Fatty acid composition of native membrane lipids co-purified with the MdtF efflux pump from Escherichia coli

MdtF is the inner-membrane transporter of the MdtEF multidrug efflux pump, an RND-family system driven by the proton motive force that Escherichia coli induces under low oxygen, acid stress and starvation. MdtF was overexpressed in E. coli C43(DE3) grown to stationary phase. It was extracted directly from the membrane with styrene-maleic acid copolymer, which keeps a disc of the surrounding native lipids around the protein. Lipids from these particles were converted to fatty acid methyl esters and identified by GC-MS against a bacterial fatty acid standard.

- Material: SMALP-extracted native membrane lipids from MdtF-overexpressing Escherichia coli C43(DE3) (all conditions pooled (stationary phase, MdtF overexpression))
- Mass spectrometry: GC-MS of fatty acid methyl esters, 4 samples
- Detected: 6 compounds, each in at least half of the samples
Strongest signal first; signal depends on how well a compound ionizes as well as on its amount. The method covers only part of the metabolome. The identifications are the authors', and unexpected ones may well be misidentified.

FA 16:0; FA 18:1; FA 17:1; FA 18:0; FA 19:1; FA 17:0.

Palmitic acid (16:0) leads, followed by an 18:1 species, which in E. coli is typically cis-vaccenic acid. The 17- and 19-carbon species listed with one degree of unsaturation are, in stationary-phase E. coli, almost certainly the cyclopropane fatty acids formed from 16:1 and 18:1, which share their formulas. The profile reflects lipids that stay associated with the purified transporter, which may differ from the bulk membrane.